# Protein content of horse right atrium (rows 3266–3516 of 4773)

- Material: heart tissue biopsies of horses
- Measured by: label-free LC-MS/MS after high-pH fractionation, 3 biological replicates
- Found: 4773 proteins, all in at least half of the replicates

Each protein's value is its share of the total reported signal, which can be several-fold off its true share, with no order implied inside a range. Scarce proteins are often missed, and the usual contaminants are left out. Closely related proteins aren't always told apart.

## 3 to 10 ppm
- ACBD5 (acyl-CoA binding domain containing 5) [ENSECAP00000011366]
- ACBD6 (LHX4 antisense RNA 1) [ENSECAP00000011235]
- ACOX1 (acyl-CoA oxidase 1, palmitoyl) [ENSECAP00000020757]
- ACOX2 (acyl-CoA oxidase 2, branched chain) [ENSECAP00000010152]
- ACOX3 (acyl-CoA oxidase 3, pristanoyl) [ENSECAP00000006874]
- ACSL3 (acyl-CoA synthetase long-chain family member 3) [ENSECAP00000009086]
- ACTN3 (Equus caballus actinin, alpha 3 (ACTN3), mRNA.) [ENSECAP00000017403]
- AGFG1 (ArfGAP with FG repeats 1) [ENSECAP00000012789]
- AHCY (adenosylhomocysteinase) [ENSECAP00000008913]
- AIDA (axin interactor, dorsalization associated) [ENSECAP00000009124]
- ALAS1 (aminolevulinate, delta-, synthase 1) [ENSECAP00000012421]
- ALPK2 (alpha-kinase 2) [ENSECAP00000010669]
- AMDHD1 (amidohydrolase domain containing 1) [ENSECAP00000021793]
- AMPH (amphiphysin) [ENSECAP00000004228]
- ANKRD17 (ankyrin repeat domain 17) [ENSECAP00000005533]
- ANO6 (anoctamin 6) [ENSECAP00000010736]
- AP1G1 (adaptor-related protein complex 1, gamma 1 subunit) [ENSECAP00000011140]
- ARL1 (ADP-ribosylation factor-like protein 1-like protein) [ENSECAP00000000316]
- ARL2 (Uncharacterized protein) [ENSECAP00000015677]
- ARMCX3 (Uncharacterized protein) [ENSECAP00000001152]
- ARSA (arylsulfatase A) [ENSECAP00000017815]
- ATG5 (autophagy related 5) [ENSECAP00000011693]
- ATP13A1 (ATPase type 13A1) [ENSECAP00000018338]
- ATP6AP2 (ATPase, H+ transporting, lysosomal accessory protein 2) [ENSECAP00000017513]
- AUP1 (ancient ubiquitous protein 1) [ENSECAP00000011578]
- BIN3 (bridging integrator 3) [ENSECAP00000019841]
- BRK1 (BRICK1, SCAR/WAVE actin-nucleating complex subunit) [ENSECAP00000015488]
- C1QA (complement component 1, q subcomponent, A chain) [ENSECAP00000018479]
- C6orf136 (chromosome 6 open reading frame 136) [ENSECAP00000000152]
- CAPN5 (calpain 5) [ENSECAP00000013272]
- CARD19 (chromosome 9 open reading frame 89) [ENSECAP00000012779]
- CBX1 (chromobox homolog 1) [ENSECAP00000006035]
- CCDC115 (coiled-coil domain containing 115) [ENSECAP00000007691]
- CCNY (cyclin Y) [ENSECAP00000008479]
- CCPG1 (cell cycle progression 1) [ENSECAP00000014868]
- CD38 (CD38 molecule) [ENSECAP00000018257]
- CD58 (CD58 molecule) [ENSECAP00000021855]
- CDC123 (Cell division cycle protein 123-like protein-like protein) [ENSECAP00000008730]
- CETN2 (centrin, EF-hand protein, 2) [ENSECAP00000000548]
- CHCHD8 (cytochrome c oxidase assembly factor 4 homolog (S. cerevisiae)) [ENSECAP00000019500]
- CLCC1 (chloride channel CLIC-like 1) [ENSECAP00000009106]
- CLPTM1 (cleft lip and palate associated transmembrane protein 1) [ENSECAP00000015038]
- CNPY4 (canopy FGF signaling regulator 4) [ENSECAP00000019277]
- COA5 (cytochrome c oxidase assembly factor 5) [ENSECAP00000002836]
- COL1A1 (collagen, type I, alpha 1) [ENSECAP00000016474]
- COL1A2 (collagen, type I, alpha 2) [ENSECAP00000022559]
- COMMD1 (copper metabolism (Murr1) domain containing 1) [ENSECAP00000014512]
- COMMD4 (COMM domain containing 4) [ENSECAP00000012524]
- COQ4 (coenzyme Q4) [ENSECAP00000000290]
- COX14 (cytochrome c oxidase assembly homolog 14 (S. cerevisiae)) [ENSECAP00000005946]
- COX15 (cytochrome c oxidase assembly homolog 15 (yeast)) [ENSECAP00000011858]
- CRBN (cereblon) [ENSECAP00000013225]
- CRYM (crystallin, mu) [ENSECAP00000011335]
- CSTF2 (cleavage stimulation factor, 3 pre-RNA, subunit 2, 64kDa) [ENSECAP00000007625]
- CUL4B (cullin 4B) [ENSECAP00000021423]
- CWF19L1 (CWF19-like 1, cell cycle control (S. pombe)) [ENSECAP00000014200]
- CYP51A1 (cytochrome P450, family 51, subfamily A, polypeptide 1) [ENSECAP00000005096]
- DCAF7 (DDB1 and CUL4 associated factor 7) [ENSECAP00000013853]
- DCP1A (decapping mRNA 1A) [ENSECAP00000022294]
- DCTN5 (dynactin 5 (p25)) [ENSECAP00000005884]
- DDRGK1 (DDRGK domain containing 1) [ENSECAP00000017873]
- DENND4C (DENN/MADD domain containing 4C) [ENSECAP00000000550]
- DGKA (diacylglycerol kinase, alpha 80kDa) [ENSECAP00000010386]
- DNLZ (DNL-type zinc finger) [ENSECAP00000008603]
- DNM3 (dynamin 3) [ENSECAP00000022941]
- DOHH (deoxyhypusine hydroxylase/monooxygenase) [ENSECAP00000013977]
- DPYD (dihydropyrimidine dehydrogenase) [ENSECAP00000009226]
- DPYSL5 (dihydropyrimidinase-like 5) [ENSECAP00000022106]
- EEF2K (eukaryotic elongation factor-2 kinase) [ENSECAP00000020572]
- EGFLAM (EGF-like, fibronectin type III and laminin G domains) [ENSECAP00000012079]
- ELP1 (inhibitor of kappa light polypeptide gene enhancer in B-cells, kinase complex-associated protein) [ENSECAP00000012686]
- EMC3 (ER membrane protein complex subunit 3) [ENSECAP00000021948]
- ENSECAG00000004567 (Mitochondrial carrier triple repeat protein-like protein) [ENSECAP00000003120]
- ENSECAG00000007633 (Uncharacterized protein) [ENSECAP00000005627]
- ENSECAG00000013689 (Uncharacterized protein) [ENSECAP00000011738]
- ENSECAG00000018601 (Uncharacterized protein) [ENSECAP00000016127]
- ENSECAG00000018619 (Uncharacterized protein) [ENSECAP00000016198]
- ENSECAG00000020457 (Uncharacterized protein) [ENSECAP00000017948]
- ENSECAG00000020675 (Uncharacterized protein) [ENSECAP00000018154]
- ENSECAG00000023559 (Uncharacterized protein) [ENSECAP00000020997]
- ENTPD2 (ectonucleoside triphosphate diphosphohydrolase 2) [ENSECAP00000014695]
- ENY2 (enhancer of yellow 2 homolog (Drosophila)) [ENSECAP00000021008]
- ESF1 (ESF1, nucleolar pre-rRNA processing protein, homolog (S. cerevisiae)) [ENSECAP00000016824]
- FAM173A (family with sequence similarity 173, member A) [ENSECAP00000009026]
- FNBP1L (formin binding protein 1-like) [ENSECAP00000004342]
- FOLH1 (folate hydrolase (prostate-specific membrane antigen) 1) [ENSECAP00000020544]
- FRZB (frizzled-related protein) [ENSECAP00000014838]
- FUBP3 (far upstream element (FUSE) binding protein 3) [ENSECAP00000009728]
- GALK2 (galactokinase 2) [ENSECAP00000015463]
- GAMT (guanidinoacetate N-methyltransferase) [ENSECAP00000007589]
- GBA3 (glucosidase, beta, acid 3 (gene/pseudogene)) [ENSECAP00000011973]
- GDE1 (glycerophosphodiester phosphodiesterase 1) [ENSECAP00000008237]
- GFER (growth factor, augmenter of liver regeneration) [ENSECAP00000014649]
- GGA2 (golgi-associated, gamma adaptin ear containing, ARF binding protein 2) [ENSECAP00000017889]
- GNA13 (guanine nucleotide binding protein (G protein), alpha 13) [ENSECAP00000015248]
- GNB4 (guanine nucleotide binding protein (G protein), beta polypeptide 4) [ENSECAP00000006411]
- GOSR1 (Golgi SNAP receptor complex member 1) [ENSECAP00000019164]
- GPC1 (glypican 1) [ENSECAP00000012854]
- HAX1 (HCLS1-associated protein X-1-like protein) [ENSECAP00000022792]
- HDAC2 (histone deacetylase 2) [ENSECAP00000011591]
- HSPA14 (heat shock 70kDa protein 14) [ENSECAP00000016692]
- HTATSF1 (HIV-1 Tat specific factor 1) [ENSECAP00000007177]
- ICAM2 (intercellular adhesion molecule 2) [ENSECAP00000000292]
- ILKAP (integrin-linked kinase-associated serine/threonine phosphatase) [ENSECAP00000022207]
- IPO9 (importin 9) [ENSECAP00000021995]
- IVNS1ABP (influenza virus NS1A binding protein) [ENSECAP00000016823]
- KIF1B (kinesin family member 1B) [ENSECAP00000019687]
- LMBRD1 (LMBR1 domain containing 1) [ENSECAP00000016366]
- LRRC1 (leucine rich repeat containing 1) [ENSECAP00000010298]
- LSM1 (LSM1, U6 small nuclear RNA associated) [ENSECAP00000008399]
- LYRM9 (Uncharacterized protein) [ENSECAP00000007719]
- MAGT1 (magnesium transporter 1) [ENSECAP00000006298]
- MARK1 (MAP/microtubule affinity-regulating kinase 1) [ENSECAP00000022122]
- MBLAC1 (metallo-beta-lactamase domain containing 1) [ENSECAP00000004340]
- METTL17 (methyltransferase like 17) [ENSECAP00000011396]
- MID1 (midline 1) [ENSECAP00000017531]
- MINDY1 (family with sequence similarity 63, member A) [ENSECAP00000007262]
- MMS19 (MMS19 nucleotide excision repair homolog (S. cerevisiae)) [ENSECAP00000007890]
- MOB2 (MOB kinase activator 2) [ENSECAP00000018063]
- MOCS1 (molybdenum cofactor synthesis 1) [ENSECAP00000014704]
- MRC1 (mannose receptor, C type 1) [ENSECAP00000009084]
- MRM3 (RNA methyltransferase like 1) [ENSECAP00000021875]
- MRPL10 (mitochondrial ribosomal protein L10) [ENSECAP00000005063]
- MRPL51 (mitochondrial ribosomal protein L51) [ENSECAP00000014976]
- MTO1 (mitochondrial tRNA translation optimization 1) [ENSECAP00000017287]
- MTPAP (mitochondrial poly(A) polymerase) [ENSECAP00000000008]
- MUC15 (mucin 15, cell surface associated) [ENSECAP00000008465]
- MVB12B (multivesicular body subunit 12B) [ENSECAP00000015116]
- MXRA7 (matrix-remodelling associated 7) [ENSECAP00000008059]
- NAV1 (neuron navigator 1) [ENSECAP00000013354]
- NCSTN (nicastrin) [ENSECAP00000007678]
- NDRG3 (NDRG family member 3) [ENSECAP00000014462]
- NFIX (nuclear factor I/X (CCAAT-binding transcription factor)) [ENSECAP00000017460]
- NPC2 (Niemann-Pick disease, type C2) [ENSECAP00000015851]
- NSUN4 (NOP2/Sun domain family, member 4) [ENSECAP00000014313]
- NUBP1 (nucleotide binding protein 1) [ENSECAP00000013183]
- NUDT4 (nudix (nucleoside diphosphate linked moiety X)-type motif 4) [ENSECAP00000016785]
- NUDT8 (nudix (nucleoside diphosphate linked moiety X)-type motif 8) [ENSECAP00000019801]
- NUP43 (nucleoporin 43kDa) [ENSECAP00000016103]
- OARD1 (O-acyl-ADP-ribose deacylase 1) [ENSECAP00000005886]
- OCRL (oculocerebrorenal syndrome of Lowe) [ENSECAP00000009334]
- OSBPL11 (oxysterol binding protein-like 11) [ENSECAP00000018399]
- PARL (presenilin associated, rhomboid-like) [ENSECAP00000019941]
- PATL1 (protein associated with topoisomerase II homolog 1 (yeast)) [ENSECAP00000009699]
- PCIF1 (PDX1 C-terminal inhibiting factor 1) [ENSECAP00000016699]
- PCOLCE (procollagen C-endopeptidase enhancer) [ENSECAP00000019341]
- PDS5A (PDS5, regulator of cohesion maintenance, homolog A (S. cerevisiae)) [ENSECAP00000010612]
- PDZD8 (Uncharacterized protein) [ENSECAP00000020919]
- PEF1 (penta-EF-hand domain containing 1) [ENSECAP00000018778]
- PHACTR2 (phosphatase and actin regulator 2) [ENSECAP00000013270]
- PHF5A (PHD finger-like domain-containing protein 5-like protein) [ENSECAP00000020637]
- PIK3CA (phosphatidylinositol-4,5-bisphosphate 3-kinase, catalytic subunit alpha) [ENSECAP00000013092]
- PKN2 (protein kinase N2) [ENSECAP00000022534]
- PLBD1 (phospholipase B domain containing 1) [ENSECAP00000012618]
- PLIN1 (perilipin 1) [ENSECAP00000011041]
- PLOD1 (procollagen-lysine, 2-oxoglutarate 5-dioxygenase 1) [ENSECAP00000020673]
- PLOD3 (procollagen-lysine, 2-oxoglutarate 5-dioxygenase 3) [ENSECAP00000019966]
- PLPP7 (phosphatidic acid phosphatase type 2 domain containing 3) [ENSECAP00000009165]
- POFUT2 (protein O-fucosyltransferase 2) [ENSECAP00000004094]
- POLR1C (polymerase (RNA) I polypeptide C, 30kDa) [ENSECAP00000021039]
- POLR2C (polymerase (RNA) II (DNA directed) polypeptide C, 33kDa) [ENSECAP00000013423]
- PPAP2B (phosphatidic acid phosphatase type 2B) [ENSECAP00000019952]
- PPM1L (protein phosphatase, Mg2+/Mn2+ dependent, 1L) [ENSECAP00000018150]
- PPP1R14C (protein phosphatase 1, regulatory (inhibitor) subunit 14C) [ENSECAP00000021259]
- PRKAB1 (protein kinase, AMP-activated, beta 1 non-catalytic subunit) [ENSECAP00000009928]
- PRNP (Equus caballus prion protein (PRNP), mRNA.) [ENSECAP00000003412]
- PRPF3 (pre-mRNA processing factor 3) [ENSECAP00000017706]
- PRPF31 (pre-mRNA processing factor 31) [ENSECAP00000018249]
- PRPF40A (PRP40 pre-mRNA processing factor 40 homolog A (S. cerevisiae)) [ENSECAP00000007591]
- PRUNE2 (prune homolog 2 (Drosophila)) [ENSECAP00000011742]
- PTBP2 (polypyrimidine tract binding protein 2) [ENSECAP00000013599]
- PTDSS1 (phosphatidylserine synthase 1) [ENSECAP00000013965]
- PTMA (prothymosin, alpha) [ENSECAP00000004606]
- PTPN6 (protein tyrosine phosphatase, non-receptor type 6) [ENSECAP00000001095]
- PTPRK (protein tyrosine phosphatase, receptor type, K) [ENSECAP00000005913]
- PUS1 (pseudouridylate synthase 1) [ENSECAP00000005044]
- RAB2B (Ras-related protein Rab-2B-like protein) [ENSECAP00000004376]
- RABEP2 (rabaptin, RAB GTPase binding effector protein 2) [ENSECAP00000017823]
- RABGGTB (Rab geranylgeranyltransferase, beta subunit) [ENSECAP00000017877]
- RALGAPB (Ral GTPase activating protein, beta subunit (non-catalytic)) [ENSECAP00000004650]
- RARRES2 (retinoic acid receptor responder (tazarotene induced) 2) [ENSECAP00000012454]
- RBFOX2 (RNA binding protein, fox-1 homolog (C. elegans) 2) [ENSECAP00000016931]
- RBPMS2 (Uncharacterized protein) [ENSECAP00000013101]
- RMDN2 (regulator of microtubule dynamics 2) [ENSECAP00000018577]
- RMND1 (required for meiotic nuclear division 1 homolog (S. cerevisiae)) [ENSECAP00000015844]
- RNF214 (ring finger protein 214) [ENSECAP00000008334]
- RPS6KA5 (ribosomal protein S6 kinase, 90kDa, polypeptide 5) [ENSECAP00000021585]
- S100A6 (Equus caballus S100 calcium binding protein A6 (S100A6), mRNA.) [ENSECAP00000006408]
- SCAMP2 (secretory carrier membrane protein 2) [ENSECAP00000013150]
- SDC2 (syndecan 2) [ENSECAP00000006433]
- SEC61A2 (Sec61 alpha 2 subunit (S. cerevisiae)) [ENSECAP00000006114]
- SERPINB10 (Equus caballus serpin peptidase inhibitor, clade B (ovalbumin), member 10 (SERPINB10), mRNA.) [ENSECAP00000006599]
- SF3B5 (splicing factor 3b, subunit 5, 10kDa) [ENSECAP00000003758]
- SLC16A7 (solute carrier family 16 (monocarboxylate transporter), member 7) [ENSECAP00000019356]
- SMIM8 (Uncharacterized protein) [ENSECAP00000016949]
- SMU1 (smu-1 suppressor of mec-8 and unc-52 homolog (C. elegans)) [ENSECAP00000018827]
- SNAPIN (SNAP-associated protein) [ENSECAP00000017898]
- SNRPB2 (Equus caballus small nuclear ribonucleoprotein polypeptide B (SNRPB2), mRNA.) [ENSECAP00000016115]
- SNW1 (SNW domain containing 1) [ENSECAP00000004733]
- SPARC (Equus caballus secreted protein, acidic, cysteine-rich (osteonectin) (SPARC), mRNA.) [ENSECAP00000011846]
- SPTBN2 (spectrin, beta, non-erythrocytic 2) [ENSECAP00000021447]
- SRRM1 (serine/arginine repetitive matrix 1) [ENSECAP00000022800]
- SRSF11 (serine/arginine-rich splicing factor 11) [ENSECAP00000015457]
- SSSCA1 (Sjogren syndrome/scleroderma autoantigen 1) [ENSECAP00000008184]
- STAM (signal transducing adaptor molecule (SH3 domain and ITAM motif) 1) [ENSECAP00000017413]
- STIM1 (stromal interaction molecule 1) [ENSECAP00000020522]
- STK3 (serine/threonine kinase 3) [ENSECAP00000008598]
- STON1 (Equus caballus general transcription factor IIA, 1-like (GTF2A1L), mRNA.) [ENSECAP00000010603]
- STX2 (syntaxin 2) [ENSECAP00000012542]
- STX8 (syntaxin 8) [ENSECAP00000015432]
- TAB1 (TGF-beta activated kinase 1/MAP3K7 binding protein 1) [ENSECAP00000015040]
- TBC1D13 (TBC1 domain family, member 13) [ENSECAP00000005935]
- TBC1D9B (TBC1 domain family, member 9B (with GRAM domain)) [ENSECAP00000015473]
- TEFM (transcription elongation factor, mitochondrial) [ENSECAP00000014776]
- TEX264 (testis expressed 264) [ENSECAP00000011632]
- TFEB (transcription factor EB) [ENSECAP00000017351]
- TM9SF4 (transmembrane 9 superfamily protein member 4) [ENSECAP00000000399]
- TMEM120A (transmembrane protein 120A) [ENSECAP00000021835]
- TMEM223 (transmembrane protein 223) [ENSECAP00000000937]
- TMEM38A (transmembrane protein 38A) [ENSECAP00000010173]
- TMEM65 (transmembrane protein 65) [ENSECAP00000006374]
- TOMM34 (translocase of outer mitochondrial membrane 34) [ENSECAP00000017888]
- TOR1AIP2 (torsin A interacting protein 2) [ENSECAP00000020987]
- TPH2 (tyrosine hydroxylase) [ENSECAP00000022117]
- TRAPPC2L (trafficking protein particle complex 2-like) [ENSECAP00000017179]
- TRAPPC3 (trafficking protein particle complex 3) [ENSECAP00000010296]
- TRIO (trio Rho guanine nucleotide exchange factor) [ENSECAP00000017820]
- TRIP12 (thyroid hormone receptor interactor 12) [ENSECAP00000000576]
- TRIP6 (thyroid hormone receptor interactor 6) [ENSECAP00000001980]
- TSC1 (tuberous sclerosis 1) [ENSECAP00000008044]
- U2AF1 (Uncharacterized protein) [ENSECAP00000013349]
- UBA7 (ubiquitin-like modifier activating enzyme 7) [ENSECAP00000017573]
- UBE2R2 (ubiquitin-conjugating enzyme E2R 2) [ENSECAP00000019943]
- UBR1 (ubiquitin protein ligase E3 component n-recognin 1) [ENSECAP00000010713]
- UNG (uracil-DNA glycosylase) [ENSECAP00000006257]
- UPRT (uracil phosphoribosyltransferase (FUR1) homolog (S. cerevisiae)) [ENSECAP00000013078]
- USP24 (ubiquitin specific peptidase 24) [ENSECAP00000011189]
- USP8 (ubiquitin specific peptidase 8) [ENSECAP00000005331]
- VCAM1 (vascular cell adhesion molecule 1) [ENSECAP00000014290]
- VPS16 (vacuolar protein sorting 16 homolog (S. cerevisiae)) [ENSECAP00000011955]
- WASF3 (WAS protein family, member 3) [ENSECAP00000000057]
- WASHC1 (Uncharacterized protein) [ENSECAP00000017012]
- WBP11 (WW domain binding protein 11) [ENSECAP00000022750]
- WDR92 (Uncharacterized protein) [ENSECAP00000016247]
- WDYHV1 (WDYHV motif containing 1) [ENSECAP00000009158]
- WIPI2 (WD repeat domain, phosphoinositide interacting 2) [ENSECAP00000019666]
- WNK2 (WNK lysine deficient protein kinase 2) [ENSECAP00000017990]
- XIRP2 (xin actin-binding repeat containing 2) [ENSECAP00000002510]
- YTHDF1 (YTH domain family, member 1) [ENSECAP00000017008]
- ZNF207 (zinc finger protein 207) [ENSECAP00000015268]
- ZRANB2 (zinc finger, RAN-binding domain containing 2) [ENSECAP00000011840]